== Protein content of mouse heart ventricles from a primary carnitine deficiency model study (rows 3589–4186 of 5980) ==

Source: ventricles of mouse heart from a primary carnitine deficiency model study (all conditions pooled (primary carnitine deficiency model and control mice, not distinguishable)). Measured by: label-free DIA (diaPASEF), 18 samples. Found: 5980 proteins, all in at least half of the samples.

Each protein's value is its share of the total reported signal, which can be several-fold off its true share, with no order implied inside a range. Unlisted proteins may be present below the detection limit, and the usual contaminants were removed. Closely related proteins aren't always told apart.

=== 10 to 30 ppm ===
Gene name,Protein name
1700037H04Rik,RIKEN cDNA 1700037H04 gene
4931406C07Rik,RIKEN cDNA 4931406C07 gene
Abhd5,1-acylglycerol-3-phosphate O-acyltransferase ABHD5
Ablim3,Actin-binding LIM protein 3
Actr3b,Actin-related protein 3B
Adam17,Disintegrin and metalloproteinase domain-containing protein 17
Adcy9,Adenylate cyclase type 9
Adgrf5,Adhesion G protein-coupled receptor F5
Adpgk,ADP-dependent glucokinase
Aebp1,Adipocyte enhancer-binding protein 1
Ago3,Protein argonaute-3
Ak6,Adenylate kinase isoenzyme 6
Akap13,A-kinase anchor protein 13
Akap8,A-kinase anchor protein 8
Akap8l,A-kinase anchor protein 8-like
Akr1b8,Aldose reductase-related protein 2
Aldh16a1,Aldehyde dehydrogenase family 16 member A1
Alg3,"Dol-P-Man:Man(5)GlcNAc(2)-PP-Dol alpha-1,3-mannosyltransferase"
Alg5,Dolichyl-phosphate beta-glucosyltransferase
Alkbh7,"Alpha-ketoglutarate-dependent dioxygenase alkB homolog 7, mitochondrial"
Amfr,E3 ubiquitin-protein ligase AMFR
Anapc1,Anaphase-promoting complex subunit 1
Anapc5,Anaphase-promoting complex subunit 5
Ankhd1,Ankyrin repeat and KH domain-containing 1
Ankrd13a,Ankyrin repeat domain-containing protein 13A
Ankzf1,tRNA endonuclease ANKZF1
Aox1,Aldehyde oxidase 1
Ap3m1,AP-3 complex subunit mu-1
Ap5s1,AP-5 complex subunit sigma-1
Apob,Apolipoprotein B-100
Apoc4,Apolipoprotein C-IV
Apom,Apolipoprotein M
Appl2,DCC-interacting protein 13-beta
Aqp7,Aquaporin-7
Arap3,"Arf-GAP with Rho-GAP domain, ANK repeat and PH domain-containing protein 3"
Arfgef1,Brefeldin A-inhibited guanine nucleotide-exchange protein 1
Arfip1,Arfaptin-1
Arhgap12,Rho GTPase-activating protein 12
Arhgef1,Rho guanine nucleotide exchange factor 1
Arl6ip1,ADP-ribosylation factor-like protein 6-interacting protein 1
Arl8a,ADP-ribosylation factor-like protein 8A
Armh3,Armadillo-like helical domain-containing protein 3
Atg16l1,Autophagy-related protein 16-1
Atg3,Ubiquitin-like-conjugating enzyme ATG3
Atg5,Autophagy protein 5
Atl3,Atlastin-3
Atp13a1,Endoplasmic reticulum transmembrane helix translocase
Atp1b2,Sodium/potassium-transporting ATPase subunit beta-2
Atp6v1f,V-type proton ATPase subunit F
Atxn10,Ataxin-10
Aup1,Lipid droplet-regulating VLDL assembly factor AUP1
Aven,Cell death regulator Aven
B4gat1,"Beta-1,4-glucuronyltransferase 1"
Babam2,BRISC and BRCA1-A complex member 2
Basp1,Brain acid soluble protein 1
Baz1b,Tyrosine-protein kinase BAZ1B
Bche,Cholinesterase
Bcl2l1,Bcl-2-like protein 1
Bet1,BET1 homolog
Bltp2,Bridge-like lipid transfer protein family member 2
Bod1,Biorientation of chromosomes in cell division protein 1
Borcs7,BLOC-1-related complex subunit 7
Braf,Serine/threonine-protein kinase B-raf
Bri3,Membrane protein BRI3
C1qc,Complement C1q subcomponent subunit C
C4bpa,C4b-binding protein
C8g,Complement component C8 gamma chain
Cab39l,Calcium-binding protein 39-like
Carns1,Carnosine synthase 1
Cask,Peripheral plasma membrane protein CASK
Caskin2,Caskin-2
Cbx3,Chromobox protein homolog 3
Cbx5,Chromobox protein homolog 5
Ccdc43,Coiled-coil domain-containing protein 43
Ccdc9b,Coiled-coil domain-containing protein 9B
Ccz1,Vacuolar fusion protein CCZ1 homolog
Cd160,CD160 antigen
Cd163,Scavenger receptor cysteine-rich type 1 protein M130
Cd2ap,CD2-associated protein
Cd44,CD44 antigen
Cd82,CD82 antigen
Cdc16,Cell division cycle protein 16 homolog
Cdc23,Cell division cycle protein 23 homolog
Cdc26,Anaphase-promoting complex subunit CDC26
Cdc42bpb,Serine/threonine-protein kinase MRCK beta
Cdh23,Cadherin-23
Cdk16,Cyclin-dependent kinase 16
Cdk6,Cyclin-dependent kinase 6
CEFIP,Cardiac-enriched FHL2-interacting protein
Cep170,Centrosomal protein of 170 kDa
Cert1,Ceramide transfer protein
Cfp,Properdin
Chmp6,Charged multivesicular body protein 6
Chmp7,Charged multivesicular body protein 7
Ciao1,Probable cytosolic iron-sulfur protein assembly protein CIAO1
Ciao3,Cytosolic iron-sulfur assembly component 3
Cilp2,Cartilage intermediate layer protein 2
Cirbp,Cold-inducible RNA-binding protein
Clcc1,Chloride channel CLIC-like protein 1
Clcn7,H(+)/Cl(-) exchange transporter 7
Clec3b,Tetranectin
Clns1a,Methylosome subunit pICln
Cma1,Chymase
Cmtm7,CKLF-like MARVEL transmembrane domain-containing protein 7
Cnep1r1,Nuclear envelope phosphatase-regulatory subunit 1
Cnot3,CCR4-NOT transcription complex subunit 3
Cnot9,CCR4-NOT transcription complex subunit 9
Cnp,"2',3'-cyclic-nucleotide 3'-phosphodiesterase"
Cnst,Consortin
Cog7,Conserved oligomeric Golgi complex subunit 7
Commd10,COMM domain-containing protein 10
Commd9,COMM domain-containing protein 9
Comtd1,Catechol O-methyltransferase domain-containing protein 1
Cops7b,COP9 signalosome complex subunit 7b
Coq2,"4-hydroxybenzoate polyprenyltransferase, mitochondrial"
Cox4i2,"Cytochrome c oxidase subunit 4 isoform 2, mitochondrial"
Cpn1,Carboxypeptidase N catalytic chain
Crocc,Rootletin
Crot,Peroxisomal carnitine O-octanoyltransferase
Crp,C-reactive protein
Cryzl1,Quinone oxidoreductase-like protein 1
Csk,Tyrosine-protein kinase CSK
Csnk1d,Casein kinase I isoform delta
Csnk1g1,Casein kinase I isoform gamma-1
Cstf2,Cleavage stimulation factor subunit 2
Ctbp2,C-terminal-binding protein 2
Ctbs,Di-N-acetylchitobiase
Ctcf,Transcriptional repressor CTCF
Ctnnbl1,Beta-catenin-like protein 1
Ctsl,Procathepsin L
Cuedc1,CUE domain-containing protein 1
Cyb5d2,Neuferricin
Cybc1,Cytochrome b-245 chaperone 1
D2hgdh,"D-2-hydroxyglutarate dehydrogenase, mitochondrial"
Daam1,Disheveled-associated activator of morphogenesis 1
Dda1,DET1- and DDB1-associated protein 1
Ddc,Aromatic-L-amino-acid decarboxylase
Ddx23,RNA helicase
Ddx46,Probable ATP-dependent RNA helicase DDX46
Dffa,DNA fragmentation factor subunit alpha
Dhrs13,Dehydrogenase/reductase SDR family member 13
Diaph1,Protein diaphanous homolog 1
Dis3,Exosome complex exonuclease RRP44
Dis3l2,DIS3-like exonuclease 2
Dmac2,Distal membrane-arm assembly complex protein 2
Dnaaf10,Dynein axonemal assembly factor 10
Dnaaf5,Dynein axonemal assembly factor 5
Dnajb11,DnaJ homolog subfamily B member 11
Dnajb12,DnaJ homolog subfamily B member 12
Dnajb5,DnaJ homolog subfamily B member 5
Dnajc13,DnaJ heat shock protein family (Hsp40) member C13
Dnajc24,DnaJ homolog subfamily C member 24
Dnm1,Dynamin-1
Dock1,Dedicator of cytokinesis protein 1
Dock2,Dedicator of cytokinesis protein 2
Dock6,Dedicator of cytokinesis protein 6
Dock9,Dedicator of cytokinesis protein 9
Dohh,Deoxyhypusine hydroxylase
Dok7,Protein Dok-7
Dpp4,Dipeptidyl peptidase 4
Dpp7,Dipeptidyl peptidase 2
Dvl3,Segment polarity protein dishevelled homolog DVL-3
Dym,Dymeclin
Efemp2,EGF-containing fibulin-like extracellular matrix protein 2
Efl1,Elongation factor-like GTPase 1
Eif2b1,Translation initiation factor eIF2B subunit alpha
Eif2b2,Translation initiation factor eIF2B subunit beta
Eif4ebp1,Eukaryotic translation initiation factor 4E-binding protein 1
Eipr1,EARP and GARP complex-interacting protein 1
Elac2,Zinc phosphodiesterase ELAC protein 2
Elp1,Elongator complex protein 1
Elp3,Elongator complex protein 3
Elp4,Elongator complex protein 4
Emc9,ER membrane protein complex subunit 9
Emilin2,EMILIN-2
Enoph1,Enolase-phosphatase E1
Enpp3,Ectonucleotide pyrophosphatase/phosphodiesterase family member 3
Ephb4,Ephrin type-B receptor 4
Epm2a,Laforin
Eps15,Epidermal growth factor receptor substrate 15
Erg,Transcriptional regulator ERG
Erlin1,Erlin-1
Ero1a,ERO1-like protein alpha
Espl1,Separin
Exoc3,Exocyst complex component 3
Exoc5,Exocyst complex component 5
Exog,"Nuclease EXOG, mitochondrial"
F12,Coagulation factor XII
F8a1,40-kDa huntingtin-associated protein
Fads3,Fatty acid desaturase 3
Fam114a2,Protein FAM114A2
Fam126a,Hyccin
Fbxw5,F-box/WD repeat-containing protein 5
Fip1l1,Pre-mRNA 3'-end-processing factor FIP1
Fkbp7,Peptidyl-prolyl cis-trans isomerase FKBP7
Fmnl3,Formin-like protein 3
Fnbp1,Formin-binding protein 1
Focad,Focadhesin
Fry,Protein furry homolog
Fyttd1,UAP56-interacting factor
Gab1,GRB2-associated-binding protein 1
Gabarapl1,Gamma-aminobutyric acid receptor-associated protein-like 1
Galnt2,Polypeptide N-acetylgalactosaminyltransferase 2
Gba1,Lysosomal acid glucosylceramidase
Gba2,Non-lysosomal glucosylceramidase
Gbf1,Golgi-specific brefeldin A-resistance guanine nucleotide exchange factor 1
Gfod1,Glucose-fructose oxidoreductase domain-containing protein 1
Ggps1,Geranylgeranyl pyrophosphate synthase
Git2,ARF GTPase-activating protein GIT2
Glb1,Beta-galactosidase
Gltp,Glycolipid transfer protein
Glyr1,Cytokine-like nuclear factor N-PAC
Gm14151,Predicted gene 14147
Gm2a,Ganglioside GM2 activator
Gmpr2,GMP reductase 2
Gna12,Guanine nucleotide-binding protein subunit alpha-12
Gnb4,Guanine nucleotide-binding protein subunit beta-4
Gnb5,Guanine nucleotide-binding protein subunit beta-5
Gns,N-acetylglucosamine-6-sulfatase
Golga3,Golgin subfamily A member 3
Golga5,Golgin subfamily A member 5
Golgb1,"Golgi autoantigen, golgin subfamily b, macrogolgin 1"
Golph3,Golgi phosphoprotein 3
Gosr1,Golgi SNAP receptor complex member 1
Gosr2,Golgi SNAP receptor complex member 2
Gpaa1,GPI-anchor transamidase component GPAA1
Gpx7,Glutathione peroxidase 7
Grik1,"Glutamate receptor ionotropic, kainate 1"
Gripap1,GRIP1-associated protein 1
Grk2,Beta-adrenergic receptor kinase 1
Gsdmd,Gasdermin-D
Hcls1,Hematopoietic lineage cell-specific protein
Hemk2,Methyltransferase HEMK2
Hgfac,Hepatocyte growth factor activator serine protease
Hikeshi,Protein Hikeshi
Hip1,Huntingtin-interacting protein 1
Hmgcs1,"Hydroxymethylglutaryl-CoA synthase, cytoplasmic"
Hmgn5,High mobility group nucleosome-binding domain-containing protein 5
Hypk,Huntingtin-interacting protein K
Ifi204,Interferon-activable protein 204
Ifi205a,Interferon-activable protein 205-A
Ighv1-62-2,Immunoglobulin heavy variable 1-62-2
Ighv4-1,Immunoglobulin heavy variable 4-1
Ighv5-16,Immunoglobulin heavy variable 5-16
Ighv5-9-1,Immunoglobulin heavy variable 5-9-1
Igkv19-93,Immunoglobulin kappa chain variable 19-93
Igkv3-7,Immunoglobulin kappa variable 3-7
Igkv4-57,Immunoglobulin kappa variable 4-57
Igkv6-13,Immunoglobulin kappa variable 6-13
Ik,Protein Red
Il6st,Interleukin-6 receptor subunit beta
Ilkap,Integrin-linked kinase-associated serine/threonine phosphatase 2C
Immp2l,Mitochondrial inner membrane protease subunit 2
Ipo4,Importin-4
Irgq,Immunity-related GTPase family Q protein
Islr,Immunoglobulin superfamily containing leucine-rich repeat protein
Itga8,Integrin alpha-8
Itih5,Inter-alpha-trypsin inhibitor heavy chain H5
Itsn1,Intersectin-1
Jak1,Tyrosine-protein kinase JAK1
Jph1,Junctophilin-1
Kalrn,Kalirin
Kcnh2,Voltage-gated inwardly rectifying potassium channel KCNH2
Kcnj3,G protein-activated inward rectifier potassium channel 1
Kct2,Keratinocyte-associated transmembrane protein 2
Khdrbs3,"KH domain-containing, RNA-binding, signal transduction-associated protein 3"
Klhl22,Kelch-like protein 22
Lamtor5,Ragulator complex protein LAMTOR5
Larp4b,La-related protein 4B
Lcat,Phosphatidylcholine-sterol acyltransferase
Lgmn,Legumain
Lmod3,Leiomodin-3
Lmtk2,Serine/threonine-protein kinase LMTK2
Loxl1,Lysyl oxidase homolog 1
Lrrc14b,Leucine-rich repeat-containing protein 14B
Lrrc40,Leucine-rich repeat-containing protein 40
Lrrc8a,Volume-regulated anion channel subunit LRRC8A
Lsp1,Lymphocyte-specific protein 1
Ltbp1,Latent-transforming growth factor beta-binding protein 1
Lypd8l,EP1
Lyve1,Lymphatic vessel endothelial hyaluronic acid receptor 1
Maco1,Macoilin
Maged1,Melanoma-associated antigen D1
Map1b,Microtubule-associated protein 1B
Mark2,Serine/threonine-protein kinase MARK2
Mark3,MAP/microtubule affinity-regulating kinase 3
Masp2,Mannan-binding lectin serine protease 2
Mast2,Microtubule-associated serine/threonine-protein kinase 2
Mast4,Microtubule-associated serine/threonine-protein kinase 4
Mbl2,Mannose-binding protein C
Mcrip2,MAPK regulated corepressor interacting protein 2
Med13l,Mediator of RNA polymerase II transcription subunit 13-like
Mef2d,Myocyte-specific enhancer factor 2D
Megf6,Multiple epidermal growth factor-like domains protein 6
Mei4,Meiosis-specific protein MEI4
Metap1d,"Methionine aminopeptidase 1D, mitochondrial"
Mfsd6,Major facilitator superfamily domain-containing protein 6
Mia2,Melanoma inhibitory activity protein 2
Mia3,Transport and Golgi organization protein 1 homolog
Mical1,[F-actin]-monooxygenase MICAL1
Mier1,Mesoderm induction early response protein 1
Mlst8,Target of rapamycin complex subunit LST8
Mms19,MMS19 nucleotide excision repair protein homolog
Mndal,Myeloid cell nuclear differentiation antigen-like protein
Mogs,Mannosyl-oligosaccharide glucosidase
Mon2,Protein MON2 homolog
Mpp1,55 kDa erythrocyte membrane protein
Mpp7,MAGUK p55 subfamily member 7
Mrm3,"rRNA methyltransferase 3, mitochondrial"
Mrpl30,Large ribosomal subunit protein uL30m
Mrpl42,Large ribosomal subunit protein mL42
Mrpl51,Large ribosomal subunit protein mL51
Mrs2,"Magnesium transporter MRS2 homolog, mitochondrial"
Mrto4,mRNA turnover protein 4 homolog
Mta1,Metastasis-associated protein MTA1
Mtr,Methionine synthase
Mtus1,Microtubule-associated tumor suppressor 1 homolog
Myl6b,Myosin light chain 6B
Myo1d,Unconventional myosin-Id
Myo5b,Unconventional myosin-Vb
Naa35,"N-alpha-acetyltransferase 35, NatC auxiliary subunit"
Nbeal1,Neurobeachin-like 1
Ncam1,Neural cell adhesion molecule 1
Ncbp1,Nuclear cap-binding protein subunit 1
Nck2,Cytoplasmic protein NCK2
Ndrg4,Protein NDRG4
Ndufaf8,NADH dehydrogenase [ubiquinone] 1 alpha subcomplex assembly factor 8
Necap2,Adaptin ear-binding coat-associated protein 2
Nectin2,Nectin-2
Nherf1,Na(+)/H(+) exchange regulatory cofactor NHE-RF1
Niban1,Protein Niban 1
Nipsnap3b,Protein NipSnap homolog 3B
Nisch,Nischarin
Nkiras2,NF-kappa-B inhibitor-interacting Ras-like protein 2
Nmi,N-myc-interactor
Nmral1,NmrA-like family domain-containing protein 1
Nob1,RNA-binding protein NOB1
Nolc1,Nucleolar and coiled-body phosphoprotein 1
Nop10,H/ACA ribonucleoprotein complex subunit 3
Npc1,NPC intracellular cholesterol transporter 1
Nrbp1,Nuclear receptor-binding protein
Nrip2,Nuclear receptor-interacting protein 2
Nsun2,RNA cytosine C(5)-methyltransferase NSUN2
Nsun4,5-cytosine rRNA methyltransferase NSUN4
Nt5m,"5'(3')-deoxyribonucleotidase, mitochondrial"
Ntmt1,N-terminal Xaa-Pro-Lys N-methyltransferase 1
Ntn1,Netrin-1
Nub1,NEDD8 ultimate buster 1
Nudcd3,NudC domain-containing protein 3
Nudt14,Uridine diphosphate glucose pyrophosphatase NUDT14
Nufip2,FMR1-interacting protein NUFIP2
Nup133,Nuclear pore complex protein Nup133
Nup153,Nuclear pore complex protein Nup153
Nup160,Nuclear pore complex protein Nup160
Nup188,Nucleoporin NUP188
Nup43,Nucleoporin Nup43
Nup88,Nuclear pore complex protein Nup88
Oard1,ADP-ribose glycohydrolase OARD1
Odr4,Protein odr-4 homolog
Ogfod3,2-oxoglutarate and iron-dependent oxygenase domain-containing protein 3
Ogfr,Opioid growth factor receptor
Ormdl3,ORM1-like protein 3
Osbpl11,Oxysterol-binding protein-related protein 11
Osbpl3,Oxysterol-binding protein-related protein 3
Osbpl9,Oxysterol-binding protein-related protein 9
Oxld1,Oxidoreductase-like domain-containing protein 1
P4ha2,Prolyl 4-hydroxylase subunit alpha-2
Pafah1b3,Platelet-activating factor acetylhydrolase IB subunit alpha1
Paqr9,Membrane progesterone receptor epsilon
Parp12,Protein mono-ADP-ribosyltransferase PARP12
Pcdh1,Protocadherin 1
Pcdh7,Protocadherin 7
Pctp,Phosphatidylcholine transfer protein
Pdcl,Phosducin-like protein
Pdpk1,3-phosphoinositide-dependent protein kinase 1
Pef1,Peflin
Pex10,Peroxisome biogenesis factor 10
Pex5,Peroxisomal targeting signal 1 receptor
Pgpep1,Pyroglutamyl-peptidase 1
Phf5a,PHD finger-like domain-containing protein 5A
Phykpl,5-phosphohydroxy-L-lysine phospho-lyase
Pi4k2a,Phosphatidylinositol 4-kinase type 2-alpha
Pigu,GPI-anchor transamidase component PIGU
Pik3ip1,Phosphoinositide-3-kinase-interacting protein 1
Pip4k2b,Phosphatidylinositol 5-phosphate 4-kinase type-2 beta
Pir,Pirin
Pitpnc1,Cytoplasmic phosphatidylinositol transfer protein 1
Pkp4,Plakophilin-4
Plaat3,Phospholipase A and acyltransferase 3
Plcg1,"1-phosphatidylinositol 4,5-bisphosphate phosphodiesterase gamma-1"
Pld3,5'-3' exonuclease PLD3
Plekhf1,Pleckstrin homology domain-containing family F member 1
Plekho2,Pleckstrin homology domain-containing family O member 2
Plgrkt,Plasminogen receptor (KT)
Plod3,Multifunctional procollagen lysine hydroxylase and glycosyltransferase LH3
Plscr3,Phospholipid scramblase 3
Pltp,Phospholipid transfer protein
Plxna1,Plexin-A1
Poglut2,Protein O-glucosyltransferase 2
Polr2a,DNA-directed RNA polymerase II subunit RPB1
Polr2b,DNA-directed RNA polymerase II subunit RPB2
Ppfia1,Ppfia1 protein
Ppm1l,Protein phosphatase 1L
Ppp1r11,E3 ubiquitin-protein ligase PPP1R11
Ppp6r2,Serine/threonine-protein phosphatase 6 regulatory subunit 2
Prepl,Prolyl endopeptidase-like
Prkra,Interferon-inducible double-stranded RNA-dependent protein kinase activator A
Prpf31,U4/U6 small nuclear ribonucleoprotein Prp31
Prpf38b,Pre-mRNA-splicing factor 38B
Prpf6,Pre-mRNA-processing factor 6
Prpsap1,Phosphoribosyl pyrophosphate synthase-associated protein 1
Prpsap2,Phosphoribosyl pyrophosphate synthase-associated protein 2
Prrc1,Protein PRRC1
Psmb10,Proteasome subunit beta type-10
Psmb9,Proteasome subunit beta type-9
Psph,Phosphoserine phosphatase
Ptgs1,Prostaglandin G/H synthase 1
Ptp4a2,Protein tyrosine phosphatase type IVA 2
Ptpn1,Tyrosine-protein phosphatase non-receptor type 1
Ptpn2,Tyrosine-protein phosphatase non-receptor type 2
Pum1,Pumilio homolog 1
Pum2,Pumilio homolog 2
Q8C5K5,Uncharacterized protein CXorf38 homolog
Q8CDN1,Uncharacterized protein C3orf20 homolog
Rab28,Ras-related protein Rab-28
Rab3ip,Rab-3A-interacting protein
Rabep2,Rab GTPase-binding effector protein 2
Rabgap1l,Rab GTPase-activating protein 1-like
Rabl6,Rab-like protein 6
Ralgapa1,Ral GTPase-activating protein subunit alpha-1
Rangrf,Ran guanine nucleotide release factor
Rap1gap2,Rap1 GTPase-activating protein 2
Rasa1,RAS p21 protein activator 1
Raver1,Ribonucleoprotein PTB-binding 1
Rbm17,Splicing factor 45
Rbm25,RNA-binding protein 25
Rela,Transcription factor p65
Relch,RAB11-binding protein RELCH
Retn,Resistin
Retreg1,Reticulophagy regulator 1
Retsat,"All-trans-retinol 13,14-reductase"
Ric8a,Chaperone Ric-8A
Rimoc1,RAB7A-interacting MON1-CCZ1 complex subunit 1
Riok3,Serine/threonine-protein kinase RIO3
Riox2,Ribosomal oxygenase 2
Rnf14,E3 ubiquitin-protein ligase RNF14
Rnf181,E3 ubiquitin-protein ligase RNF181
Rnmt,mRNA cap guanine-N(7) methyltransferase
Rp2,Protein XRP2
Rpa1,Replication protein A 70 kDa DNA-binding subunit
Rprd1b,Regulation of nuclear pre-mRNA domain-containing protein 1B
Rps6kb2,Ribosomal protein S6 kinase beta-2
Rptor,Regulatory-associated protein of mTOR
Rpusd3,Mitochondrial mRNA pseudouridine synthase Rpusd3
Rpusd4,"Pseudouridylate synthase RPUSD4, mitochondrial"
Rsrp1,Arginine/serine-rich protein 1
Rtf1,RNA polymerase-associated protein RTF1 homolog
Rwdd4,RWD domain-containing protein 4
S100a11,Protein S100-A11
Samd4a,Protein Smaug homolog 1
Sart1,U4/U6.U5 tri-snRNP-associated protein 1
Sbf1,Myotubularin-related protein 5
Scly,Selenocysteine lyase
Scn5a,Sodium channel protein type 5 subunit alpha
Scn7a,Sodium channel protein type 7 subunit alpha
Scrn1,Secernin-1
Sdf2,Stromal cell-derived factor 2
Sec61a2,Protein transport protein Sec61 subunit alpha isoform 2
Seh1l,Nucleoporin SEH1
Selenoo,"Protein adenylyltransferase SelO, mitochondrial"
Sephs2,"Selenide, water dikinase 2"
Serac1,Protein SERAC1
Serf2,Small EDRK-rich factor 2
Serinc1,Serine incorporator 1
Sesn1,Sestrin-1
Setd7,Histone-lysine N-methyltransferase SETD7
Sgpp1,Sphingosine-1-phosphate phosphatase 1
Sh3gl1,Endophilin-A2
Shc1,SHC-transforming protein 1
Sipa1,Signal-induced proliferation-associated protein 1
Skic2,Superkiller complex protein 2
Slc12a2,Solute carrier family 12 member 2
Slc25a19,Mitochondrial thiamine pyrophosphate carrier
Slc41a3,Solute carrier family 41 member 3
Slc4a4,Electrogenic sodium bicarbonate cotransporter 1
Slc6a6,Sodium- and chloride-dependent taurine transporter
Slc9a1,Sodium/hydrogen exchanger 1
Slc9a6,Sodium/hydrogen exchanger 6
Smarca4,SWI/SNF-related matrix-associated actin-dependent regulator of chromatin subfamily A member 4
Smco1,Single-pass membrane and coiled-coil domain-containing protein 1
Smpd4,Sphingomyelin phosphodiesterase 4
Smpdl3a,Cyclic GMP-AMP phosphodiesterase SMPDL3A
Smyd5,Protein-lysine N-trimethyltransferase SMYD5
Snupn,Snurportin-1
Snx7,Sorting nexin-7
Specc1l,Cytospin-A
Srp14,Signal recognition particle 14 kDa protein
Srp19,Signal recognition particle 19 kDa protein
Srrm1,Serine/arginine repetitive matrix protein 1
Stag1,Cohesin subunit SA-1
Stat6,Signal transducer and transcription activator 6
Stau1,Double-stranded RNA-binding protein Staufen homolog 1
Stim1,Stromal interaction molecule 1
Stk11,Serine/threonine-protein kinase STK11
Stk38l,Serine/threonine-protein kinase 38-like
Stmn1,Stathmin
Sult1a1,Sulfotransferase 1A1
Supt16h,FACT complex subunit SPT16
Supt5h,Transcription elongation factor SPT5
Susd2,Sushi domain-containing protein 2
Syk,Tyrosine-protein kinase SYK
Synm,Synemin
Tafazzin,Tafazzin
Tarbp2,RISC-loading complex subunit TARBP2
Tax1bp1,Tax1-binding protein 1 homolog
Tbc1d10b,TBC1 domain family member 10B
Tbc1d17,TBC1 domain family member 17
Tbc1d5,TBC1 domain family member 5
Tbcd,Tubulin-specific chaperone D
Tbck,TBC domain-containing protein kinase-like protein
Tbl1xr1,F-box-like/WD repeat-containing protein TBL1XR1
Tcea3,Transcription elongation factor A protein 3
Tcof1,Treacle protein
Tecpr1,Tectonin beta-propeller repeat-containing protein 1
Tex264,Testis-expressed protein 264 homolog
Tgfbr3,Transforming growth factor beta receptor type 3
Tgoln1,Trans-Golgi network integral membrane protein 1
Thbs4,Thrombospondin-4
Thoc1,THO complex subunit 1
Tk2,"Thymidine kinase 2, mitochondrial"
Tkfc,Triokinase/FMN cyclase
Tle5,TLE family member 5
Tmed3,Transmembrane emp24 domain-containing protein 3
Tmem141,Transmembrane protein 141
Tmem41b,Transmembrane protein 41B
Tmppe,Transmembrane protein with metallophosphoesterase domain
Tmsb10,Thymosin beta-10
Tmub1,Transmembrane and ubiquitin-like domain-containing protein 1
Tp53rkb,EKC/KEOPS complex subunit Tp53rkb
Trafd1,TRAF-type zinc finger domain-containing protein 1
Trappc10,Trafficking protein particle complex subunit 10
Trappc13,Trafficking protein particle complex subunit 13
Trappc8,Trafficking protein particle complex 8
Trim3,Tripartite motif-containing protein 3
Trim47,E3 ubiquitin-protein ligase TRIM47
Trip11,Thyroid hormone receptor interactor 11
Trmt5,tRNA (guanine(37)-N(1))-methyltransferase
Ttc39b,Tetratricopeptide repeat protein 39B
Tubgcp2,Gamma-tubulin complex component 2
Twsg1,Twisted gastrulation protein homolog 1
Txndc15,Thioredoxin domain-containing protein 15
Txndc9,Thioredoxin domain-containing protein 9
Txnl4a,Thioredoxin-like protein 4A
Uap1,UDP-N-acetylhexosamine pyrophosphorylase
Uba2,SUMO-activating enzyme subunit 2
Uba5,Ubiquitin-like modifier-activating enzyme 5
Uba6,Ubiquitin-like modifier-activating enzyme 6
Ubac2,Ubiquitin-associated domain-containing protein 2
Ubap2,Ubiquitin-associated protein 2
Ube2h,Ubiquitin-conjugating enzyme E2 H
Ube3b,Ubiquitin-protein ligase E3B
Ublcp1,Ubiquitin-like domain-containing CTD phosphatase 1
Ubr1,E3 ubiquitin-protein ligase UBR1
Ubr2,E3 ubiquitin-protein ligase UBR2
Ubxn7,UBX domain-containing protein 7
Uck1,Uridine-cytidine kinase 1
Uckl1,Uridine-cytidine kinase-like 1
Umps,Uridine 5'-monophosphate synthase
Unc119b,Protein unc-119 homolog B
Upp1,Uridine phosphorylase 1
Usp13,Ubiquitin carboxyl-terminal hydrolase 13
Usp2,Ubiquitin carboxyl-terminal hydrolase 2
Usp20,Ubiquitin carboxyl-terminal hydrolase 20
Usp4,Ubiquitin carboxyl-terminal hydrolase 4
Vac14,Protein VAC14 homolog
Vkorc1l1,Vitamin K epoxide reductase complex subunit 1-like protein 1
Vps16,Vacuolar protein sorting-associated protein 16 homolog
Wapl,Wings apart-like protein homolog
Wars2,"Tryptophan--tRNA ligase, mitochondrial"
Washc3,WASH complex subunit 3
Washc4,WASH complex subunit 4
Wasl,Actin nucleation-promoting factor WASL
Wbp11,WW domain-binding protein 11
Wdr13,WD repeat-containing protein 13
Wdr43,WD repeat-containing protein 43
Wdr5,WD repeat-containing protein 5
Wdsub1,"WD repeat, SAM and U-box domain-containing protein 1"
Wipf1,WAS/WASL-interacting protein family member 1
Xpo5,Exportin-5
Xrcc5,X-ray repair cross-complementing protein 5
Xxylt1,Xyloside xylosyltransferase 1
Zbtb8os,Protein archease
Zc3h15,Zinc finger CCCH domain-containing protein 15
Zfand1,AN1-type zinc finger protein 1
Znf330,Zinc finger protein 330
Zpr1,Zinc finger protein ZPR1
Zranb2,Zinc finger Ran-binding domain-containing protein 2
Zswim8,Zinc finger SWIM domain-containing protein 8